**TG 22:6_34:1**

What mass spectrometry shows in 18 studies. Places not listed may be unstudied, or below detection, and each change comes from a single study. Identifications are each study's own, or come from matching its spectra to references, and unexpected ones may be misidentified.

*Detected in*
  blood plasma (Homo sapiens)  4 studies
  liver (Mus musculus)  2 studies
  blood plasma (Mus musculus)  2 studies
  melanoma xenograft tumor (Homo sapiens with Mus musculus)  1 study
  blood serum (Homo sapiens)  1 study
  umbilical cord blood plasma (Homo sapiens)  1 study
  MCF-7 cells (Homo sapiens)  1 study
  T-47D cells (Homo sapiens)  1 study
  feces (Homo sapiens)  1 study
  A549 cells (Homo sapiens)  1 study
  T3M4 cells (Homo sapiens)  1 study
  bone marrow-derived macrophages (Mus musculus)  1 study
  liver tumor (Mus musculus)  1 study
  white adipose tissue (Myotis lucifugus)  1 study
  liver (Rattus norvegicus)  1 study

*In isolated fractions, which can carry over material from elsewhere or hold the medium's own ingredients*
  SH-SY5Y cells, endolysosomes (Homo sapiens)  1 study

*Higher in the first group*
  long-chain triglyceride ketogenic diet vs control diet [plasma of mice bearing A375 human melanoma xenografts]: 1.6× (n=11)
  LCT-MCT ketogenic diet vs control diet [plasma of mice bearing A375 human melanoma xenografts]: 1.8× (n=10)
  long-chain triglyceride ketogenic diet vs control diet [plasma of mice bearing WM3000 human melanoma xenografts]: 3.6× (n=12)
  LCT-MCT ketogenic diet vs control diet [plasma of mice bearing WM3000 human melanoma xenografts]: 4.4× (n=12)
  acetylated LDL preload vs untreated [bone marrow-derived macrophages from male C57BL/6J mice]: 11× (n=4)
  TLR3 ligand (48 h) vs untreated [bone marrow-derived macrophages from male C57BL/6J mice]: 26× (n=4)
  TLR4 ligand (48 h) vs untreated [bone marrow-derived macrophages from male C57BL/6J mice]: 56× (n=4)
  TLR7 ligand (48 h) vs untreated [bone marrow-derived macrophages from male C57BL/6J mice]: 1.6× (n=4); this study has 4 more such comparisons
  TLR3 ligand (24 h) vs untreated [bone marrow-derived macrophages differentiated in culture from C57BL/6J mice]: 5.9× (n=4)
  TLR4 ligand (24 h) vs untreated [bone marrow-derived macrophages differentiated in culture from C57BL/6J mice]: 3.9× (n=4)
  TLR3 ligand (48 h) vs untreated [bone marrow-derived macrophages differentiated in culture from C57BL/6J mice]: 22× (n=4)
  TLR4 ligand (48 h) vs untreated [bone marrow-derived macrophages differentiated in culture from C57BL/6J mice]: 13× (n=4)
  TLR7 ligand (48 h) vs untreated [bone marrow-derived macrophages differentiated in culture from C57BL/6J mice]: 3× (n=4)
  TLR2 ligand (48 h) vs untreated, wild type [bone marrow-derived macrophages from C57BL/6J mice]: 2× (n=4)
  TLR3 ligand (48 h) vs untreated, wild type [bone marrow-derived macrophages from C57BL/6J mice]: 16× (n=3)
  TLR4 ligand (48 h) vs untreated, wild type [bone marrow-derived macrophages from C57BL/6J mice]: 16× (n=4)
  TLR2 ligand (48 h) vs untreated, TRIF knockout [bone marrow-derived macrophages from C57BL/6J mice]: 1.6× (n=4); this study has 2 more such comparisons
  TLR2 ligand (48 h) vs untreated [bone marrow-derived macrophages from C57BL/6J mice]: 1.6× (n=4)
  TLR3 ligand (48 h) vs untreated [bone marrow-derived macrophages from C57BL/6J mice]: 44× (n=4)
  TLR4 ligand (48 h) vs untreated [bone marrow-derived macrophages from C57BL/6J mice]: 18× (n=4)
  TLR7 ligand (48 h) vs untreated [bone marrow-derived macrophages from C57BL/6J mice]: 10× (n=4); this study has 2 more such comparisons
  interferon-beta vs untreated [bone marrow-derived macrophages from C57BL/6J mice, wild-type]: 1.7× (n=4)
  interferon-gamma vs untreated [bone marrow-derived macrophages from C57BL/6J mice, wild-type]: 2.7× (n=4)
  TLR3 ligand vs untreated [bone marrow-derived macrophages from C57BL/6J mice, wild-type]: 15× (n=4)
  TLR4 ligand vs untreated [bone marrow-derived macrophages from C57BL/6J mice, wild-type]: 5.6× (n=4); this study has 3 more such comparisons
  high fat diet vs control diet, both PBS injected [liver of adult male C57BL/6N mice]: 12× (n=4)
  giredestrant (7 days) vs DMSO [human MCF-7 breast cancer cells]: 2.4× (n=4)
  giredestrant (14 days) vs DMSO [human MCF-7 breast cancer cells]: 2× (n=4)
  giredestrant (1 nM, 7 days) vs DMSO [human MCF-7 breast cancer cells]: 2.4× (n=4)
  giredestrant plus palbociclib (7 days) vs DMSO [human MCF-7 breast cancer cells]: 3.8× (n=4)
  giredestrant (1 nM, 7 days) vs DMSO [human T-47D breast cancer cells]: 1.6× (n=4)
  giredestrant plus palbociclib (7 days) vs DMSO [human T-47D breast cancer cells]: 1.7× (n=4)